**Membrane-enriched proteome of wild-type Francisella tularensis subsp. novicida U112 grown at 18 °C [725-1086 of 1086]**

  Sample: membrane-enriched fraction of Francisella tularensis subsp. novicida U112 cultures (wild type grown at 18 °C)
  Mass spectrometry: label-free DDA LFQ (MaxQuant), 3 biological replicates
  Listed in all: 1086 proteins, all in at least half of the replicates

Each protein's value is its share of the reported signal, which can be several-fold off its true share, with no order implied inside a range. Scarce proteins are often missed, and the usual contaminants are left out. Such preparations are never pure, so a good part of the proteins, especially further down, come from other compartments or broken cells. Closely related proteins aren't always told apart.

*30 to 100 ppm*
gene,protein_name
argS,Arginine--tRNA ligase
aroA,3-phosphoshikimate 1-carboxyvinyltransferase
bamE,Outer membrane protein assembly factor BamE
carA,Carbamoyl-phosphate synthase small chain
cas9,CRISPR-associated endonuclease Cas9
cmk,Cytidylate kinase
cydB,Cytochrome bd-I terminal oxidase subunit II
def,Peptide deformylase
deoD,Purine-nucleoside phosphorylase
dnaE,DNA-directed DNA polymerase
erpA,Iron-sulfur cluster insertion protein ErpA
fadD,Long chain fatty acid CoA ligase
folD,Bifunctional protein FolD
FTN_0004,Aspartate/glutamate transporter
FTN_0006,Uncharacterized protein
FTN_0043,Type VI secretion system contractile sheath large subunit
FTN_0046,Uncharacterized protein
FTN_0081,Uncharacterized protein
FTN_0209,TPR repeat protein
FTN_0342,Permease
FTN_0367,Phage integrase
FTN_0381,Uncharacterized protein
FTN_0388,Uncharacterized protein
FTN_0400,Uncharacterized protein
FTN_0404,Peptide-methionine (R)-S-oxide reductase
FTN_0426,Uncharacterized protein
FTN_0511,Shikimate 5-dehydrogenase
FTN_0544,Uncharacterized protein
FTN_0588,Asparaginase
FTN_0617,ROK family protein
FTN_0638,Sulfate permease family protein
FTN_0659,Lipopolysaccharide export system permease protein LptF
FTN_0721,Uncharacterized protein
FTN_0753,Uncharacterized protein
FTN_0791,Uncharacterized protein
FTN_0818,Lipase/esterase
FTN_0829,Conserved hypothetical membrane protein
FTN_0837,Uncharacterized protein
FTN_0839,Succinylglutamate desuccinylase/Aspartoacylase catalytic domain-containing protein
FTN_0850,Transcriptional regulator
FTN_0862,PAC domain-containing protein
FTN_0864,Uncharacterized protein
FTN_0868,Uncharacterized protein
FTN_0869,Uncharacterized protein
FTN_0874,Iron-sulfur cluster carrier protein
FTN_0885,"Proton-dependent oligopeptide transporter (POT) family protein, di-or tripeptide:H+ symporter"
FTN_0889,"Transcriptional regulator, cro/C1-type HTH domain"
FTN_0908,UPF0250 protein FTN_0908
FTN_0915,Uncharacterized protein
FTN_0930,Sulfotransferase domain-containing protein
FTN_0963,NAD-dependent aldehyde dehydrogenase
FTN_0975,Uncharacterized protein
FTN_1016,Uncharacterized protein
FTN_1029,Glyoxalase
FTN_1080,Phosphosugar binding protein
FTN_1090,Uncharacterized protein
FTN_1158,Methyltransferase
FTN_1167,Uncharacterized protein
FTN_1183,Uncharacterized protein
FTN_1184,Hypothetical membrane protein
FTN_1213,"Glycosyl transferase, family 2"
FTN_1218,"Glycosyl transferase, group 1"
FTN_1229,Cytokinin riboside 5-monophosphate phosphoribohydrolase
FTN_1240,BolA family protein
FTN_1242,DedA family protein
FTN_1256,O-antigen ligase-related domain-containing protein
FTN_1270,Uncharacterized protein
FTN_1279,Uncharacterized protein
FTN_1315,Uncharacterized protein
FTN_1317,Uncharacterized protein
FTN_1392,Rhodanese-related sulfurtransferase
FTN_1399,Uncharacterized protein
FTN_1438,Bifunctional protein: 3-hydroxacyl-CoA dehydrogenase/acyl-CoA-binding protein
FTN_1440,Uncharacterized protein
FTN_1450,Hypothetical membrane protein
FTN_1457,Uncharacterized protein
FTN_1506,Pilus assembly protein
FTN_1526,Dihydrolipoamide dehydrogenase
FTN_1536,Amino acid-polyamine-organocation (APC) superfamily protein
FTN_1665,Magnesium chelatase
FTN_1666,Ubiquinone biosynthesis accessory factor UbiK
FTN_1695,Uncharacterized protein
FTN_1698,Dam-replacing family protein
FTN_1757,D-isomer specific 2-hydroxyacid dehydrogenase
ftsQ,Cell division protein FtsQ
galE,UDP-glucose 4-epimerase
gcvPA,Probable glycine dehydrogenase (decarboxylating) subunit 1
gcvT,Aminomethyltransferase
guaA,GMP synthase [glutamine-hydrolyzing]
hemC,Porphobilinogen deaminase
holA,"DNA polymerase III, delta subunit"
holC,"DNA polymerase III, chi subunit"
ipdC,Indolepyruvate decarboxylase
ispG,4-hydroxy-3-methylbut-2-en-1-yl diphosphate synthase (flavodoxin)
leuB,3-isopropylmalate dehydrogenase
leuD,3-isopropylmalate dehydratase small subunit
lipB,Octanoyltransferase
lolA,Outer-membrane lipoprotein carrier protein
lplA,Lipoate-protein ligase A
lpxC,UDP-3-O-acyl-N-acetylglucosamine deacetylase
malQ,4-alpha-glucanotransferase
mpl,UDP-N-acetylmuramate:L-alanyl-gamma-D-glutamyl-meso-diaminopimelate ligase
murF,UDP-N-acetylmuramoyl-tripeptide--D-alanyl-D-alanine ligase
mutM,Formamidopyrimidine-DNA glycosylase
mutS,DNA mismatch repair protein MutS
nadA,Quinolinate synthase
nupC,Nucleoside permease NUP family protein
nupC1,Nucleoside permease NUP family protein
nusB,Transcription antitermination protein NusB
oppB,Peptide/opine/nickel uptake transporter (PepT) family protein
pdpA,Uncharacterized protein
polA,DNA polymerase I
prfB,Peptide chain release factor 2
proS,Proline--tRNA ligase
pth,Peptidyl-tRNA hydrolase
purD,Multifunctional fusion protein
purM,Phosphoribosylformylglycinamidine cyclo-ligase
putP,Proline:Na+ symporter
pyrD,Dihydroorotate oxidase
recN,DNA repair protein RecN
ribAB,"3,4-dihydroxy-2-butanone 4-phosphate synthase"
ribD,Riboflavin biosynthesis protein RibD
rluD,Pseudouridine synthase
rph,Ribonuclease PH
rpmG,Large ribosomal subunit protein bL33
rpoH,RNA polymerase sigma factor RpoH
secG,Protein-export membrane protein SecG
serA,D-3-phosphoglycerate dehydrogenase
serC,Phosphoserine aminotransferase
smpB,SsrA-binding protein
sodB,Superoxide dismutase
spoU,rRNA methyltransferase
sun,16S rRNA (cytosine(967)-C(5))-methyltransferase
tmk,Thymidylate kinase
uvrD,DNA helicase
wbtF,NAD dependent epimerase
wbtO,Transferase
wbtQ,Aminotransferase

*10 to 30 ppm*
gene,protein_name
acs,Acyl-coenzyme A synthetase/AMP-(Fatty) acid ligases
ampG,Peptide-acetyl-coenzyme A transporter (PAT) family protein
ansA,L-asparaginase
aroE,Shikimate dehydrogenase (NADP(+))
bcp,Bacterioferritin comigratory protein
cas12a,CRISPR-associated endonuclease Cas12a
chiA,"Chitinase, glycosyl hydrolase family 18"
coaX,Type III pantothenate kinase
cutC,Copper homeostasis protein CutC
cysS,Cysteine--tRNA ligase
dut,Deoxyuridine 5'-triphosphate nucleotidohydrolase
fadA,Acetyl-CoA acetyltransferase
FTN_0017,Phage integrase
FTN_0037,Uncharacterized protein
FTN_0051,Type IV / VI secretion system DotU domain-containing protein
FTN_0065,Uncharacterized protein
FTN_0074,Putative membrane protein insertion efficiency factor
FTN_0077,Uncharacterized protein
FTN_0086,Metabolite:H+ symporter (MHS) family protein
FTN_0088,Lactam utilization protein
FTN_0089,Allophanate hydrolase subunit 2
FTN_0092,Inorganic phosphate transporter (PiT) family protein
FTN_0094,"Transcriptional regulator, LysR family"
FTN_0150,YggT family protein
FTN_0201,Uncharacterized protein
FTN_0223,Amino acid-polyamine-organocation (APC) superfamily protein
FTN_0269,C4-dicarboxylate anaerobic carrier
FTN_0279,Oxidoreductase
FTN_0301,"Transporter-associated protein, HlyC/CorC family"
FTN_0324,Uncharacterized protein
FTN_0326,Uncharacterized protein
FTN_0345,"DNA uptake protein, SMF family"
FTN_0392,"Transcriptional regulator, LysR family"
FTN_0456,"Signal transduction protein with a PAS, a PAC, an EAL and a GGDEF domain"
FTN_0464,Probable intracellular septation protein A
FTN_0465,Sua5/YciO/YrdC family protein
FTN_0504,Lysine decarboxylase
FTN_0509,site-specific DNA-methyltransferase (adenine-specific)
FTN_0547,Probable Fe(2+)-trafficking protein
FTN_0566,Mechanosensitive ion channel protein
FTN_0567,Elongation factor P--(R)-beta-lysine ligase
FTN_0576,DUF2147 domain-containing protein
FTN_0583,"Transcriptional regulator, LysR family"
FTN_0587,Deoxyguanosinetriphosphate triphosphohydrolase-like protein
FTN_0632,Deoxyguanosinetriphosphate triphosphohydrolase-like protein
FTN_0671,Lipoprotein LPP20-like domain-containing protein
FTN_0698,Glutathione peroxidase
FTN_0709,Uncharacterized protein
FTN_0716,Uncharacterized protein
FTN_0717,Conserved hypothetical membrane protein
FTN_0747,Amino acid-polyamine-organocation (APC) superfamily protein
FTN_0752,Core domain-containing protein
FTN_0779,TolC family protein
FTN_0786,Uncharacterized protein
FTN_0797,Fatty acid hydroxylase
FTN_0807,Short chain dehydrogenase
FTN_0819,"6-hydroxymethyl-7,8-dihydropterin pyrophosphokinase/dihydropteroate synthase"
FTN_0825,Aldo/keto reductase family protein
FTN_0827,Carbon-nitrogen hydrolase family protein
FTN_0866,UPF0301 protein FTN_0866
FTN_0876,Cardiolipin synthase
FTN_0878,Uncharacterized protein
FTN_0880,Uncharacterized protein
FTN_0887,Uncharacterized protein
FTN_0894,GDSL-like lipolytic enzyme
FTN_0898,Amino acid permease
FTN_0923,Uncharacterized protein
FTN_0929,Uncharacterized protein
FTN_0931,Serine/threonine protein kinase
FTN_0954,Histidine acid phosphatase
FTN_0964,Dehydrogenase
FTN_0965,Metal-dependent exopeptidase
FTN_0969,Uncharacterized protein
FTN_0977,Uncharacterized protein
FTN_1012,Small conductance mechanosensitive ion channel family protein
FTN_1028,Probable transcriptional regulatory protein FTN_1028
FTN_1032,"Proton-dependent oligopeptide transporter (POT) family protein, di-or tripeptide:H+ symporter"
FTN_1075,Polyphenol oxidase
FTN_1082,Protein nucleotidyltransferase YdiU
FTN_1083,Uncharacterized protein
FTN_1085,Uncharacterized protein
FTN_1113,Uncharacterized protein
FTN_1117,ATP binding protein
FTN_1118,Lipoprotein
FTN_1119,Uncharacterized protein
FTN_1129,Major facilitator superfamily (MFS) transport protein
FTN_1147,Glutamine amidotransferases class-II family protein
FTN_1148,Glycoprotease family protein
FTN_1160,VacJ like lipoprotein
FTN_1169,"Peptidase, M20 family"
FTN_1170,Uncharacterized protein
FTN_1212,"Glycosyl transferase, group 1"
FTN_1220,Sugar transferase involved in lipopolysaccharide synthesis
FTN_1280,Tryptophan repressor binding protein-like flavidoxin
FTN_1282,"Transcriptional regulator, LysR family"
FTN_1300,"Transcriptional regulator, LysR family"
FTN_1314,Uncharacterized protein
FTN_1378,Uncharacterized protein
FTN_1386,Uncharacterized protein
FTN_1445,Uncharacterized protein
FTN_1446,Uncharacterized protein
FTN_1468,dITP/XTP pyrophosphatase
FTN_1487,Restriction endonuclease
FTN_1488,Prophage maintenance system killer protein (DOC)
FTN_1517,Uncharacterized protein
FTN_1529,Glutamate:GABA antiporter (APC family) protein
FTN_1533,Uncharacterized protein
FTN_1534,Uncharacterized protein
FTN_1613,"Peptidase, U61 family"
FTN_1624,Uncharacterized protein
FTN_1627,Uncharacterized protein
FTN_1654,Major facilitator superfamily (MFS) transport protein
FTN_1684,Pyridoxal-dependent decarboxylase
FTN_1713,Uncharacterized protein
FTN_1738,Metal-dependent carboxypeptidase
FTN_1764,Uncharacterized protein
FTN_1775,Uncharacterized protein
ftsL,Cell division protein FtsL
ftsW,Probable peptidoglycan glycosyltransferase FtsW
gatC,Glu-tRNAGln amidotransferase C subunit
gcvH1,Glycine cleavage system H protein
glgB,"1,4-alpha-glucan branching enzyme GlgB"
glgX,Pullulanase
glk,Glucose kinase (Glucokinase)
glsA,Glutaminase
gpsA,Glycerol-3-phosphate dehydrogenase [NAD(P)+]
grxA,Glutaredoxin 1
hemA,Glutamyl-tRNA reductase
hemB,Delta-aminolevulinic acid dehydratase
kdsB,3-deoxy-manno-octulosonate cytidylyltransferase
lgt,Phosphatidylglycerol--prolipoprotein diacylglyceryl transferase
ligA,DNA ligase
manC,Mannose-1-phosphate guanylyltransferase
miaE,tRNA-(Ms(2)io(6)a)-hydroxylase
mnmA,tRNA-specific 2-thiouridylase MnmA
mnmE,tRNA modification GTPase MnmE
murB,UDP-N-acetylenolpyruvoylglucosamine reductase
murG,UDP-N-acetylglucosamine--N-acetylmuramyl-(pentapeptide) pyrophosphoryl-undecaprenol N-acetylglucosamine transferase
mutL,DNA mismatch repair protein MutL
nadK,NAD kinase
naoX,Uncharacterized NAD(FAD)-dependent dehydrogenase
nhaD,Na+:H+ antiporter
nth,Endonuclease III
pdpC,Uncharacterized protein
pgm,Phosphoglucomutase
pip,Proline iminopeptidase
priA,Primosomal protein N
prmA,Ribosomal protein L11 methyltransferase
pta,Phosphate acetyltransferase
pyrF,Orotidine 5-phosphate decarboxylase
pyrH,Uridylate kinase
rdgC,Recombination-associated protein RdgC
recG,ATP-dependent DNA helicase
recR,Recombination protein RecR
relA,GDP pyrophosphokinase/GTP pyrophosphokinase
rep,ATP-dependent DNA helicase Rep
ribH,"6,7-dimethyl-8-ribityllumazine synthase"
rlmD,23S rRNA (uracil(1939)-C(5))-methyltransferase RlmD
rlmE,Ribosomal RNA large subunit methyltransferase E
rlmH,Ribosomal RNA large subunit methyltransferase H
rnc,Ribonuclease 3
rnd,Ribonuclease D
rnfB,Ion-translocating oxidoreductase complex subunit B
rng,Ribonuclease G
rnhA,Ribonuclease H
rnpA,Ribonuclease P protein component
rsgA,Small ribosomal subunit biogenesis GTPase RsgA
rsmA,Ribosomal RNA small subunit methyltransferase A
rsmI,Ribosomal RNA small subunit methyltransferase I
sbcB,Exodeoxyribonuclease I
sdaC,Serine permease
serB,Phosphoserine phosphatase
ssb,Single-stranded DNA-binding protein
talA,Transaldolase
tilS,tRNA(Ile)-lysidine synthase
trhO,tRNA uridine(34) hydroxylase
trmJ,tRNA (cytidine/uridine-2-O-)-methyltransferase TrmJ
trpS,Tryptophanyl-tRNA synthetase
truB,tRNA pseudouridine synthase B
uvrC,UvrABC system protein C
xerC,Tyrosine recombinase XerC
xerD,Tyrosine recombinase XerD
xseA,Exodeoxyribonuclease 7 large subunit
xthA,Exodeoxyribonuclease III

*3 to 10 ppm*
gene,name
ackA,Acetate kinase
dcd,dCTP deaminase
deoC,Deoxyribose-phosphate aldolase
FTN_0128,Metabolite:H+ symporter (MHS) family protein
FTN_0225,Uncharacterized protein
FTN_0364,Sensory box protein
FTN_0396,Uncharacterized protein
FTN_0435,"Glutamine amidotransferase, class I"
FTN_0568,BirA-like protein
FTN_0639,Endoribonuclease L-PSP
FTN_0699,Uncharacterized protein
FTN_0703,"Type I restriction-modification system, subunit S"
FTN_0704,"Type I restriction-modification system, subunit M (Methyltransferase)"
FTN_0919,Thioesterase
FTN_1062,O-methyltransferase family protein
FTN_1154,"Type I restriction-modification system, subunit S"
FTN_1166,Metabolite:H+ symporter (MHS) family protein
FTN_1171,DUF403 domain-containing protein
FTN_1178,Short-chain dehydrogenase
FTN_1214,"Glycosyl transferase, family 2"
FTN_1238,YecA family protein
FTN_1313,Uncharacterized protein
FTN_1334,Large ribosomal RNA subunit accumulation protein YceD
FTN_1408,Mg-dependent DNase
FTN_1490,Uncharacterized protein
FTN_1701,Glutamate decarboxylase
FTN_1765,Uncharacterized protein
FTN_1774,Uncharacterized protein
galT,Galactose-1-phosphate uridylyltransferase
nadE,NH(3)-dependent NAD(+) synthetase
nudH,RNA pyrophosphohydrolase
phrB,Deoxyribodipyrimidine photolyase
purT,Formate-dependent phosphoribosylglycinamide formyltransferase
recX,Regulatory protein RecX
rhtB,Homoserine/threonine efflux family protein
rimM,Ribosome maturation factor RimM
trpE,Anthranilate synthase component 1
tsaD,tRNA N6-adenosine threonylcarbamoyltransferase
uppS,"Ditrans,polycis-undecaprenyl-diphosphate synthase ((2E,6E)-farnesyl-diphosphate specific)"
wzb,Low molecular weight (LMW) phosphotyrosine protein phosphatase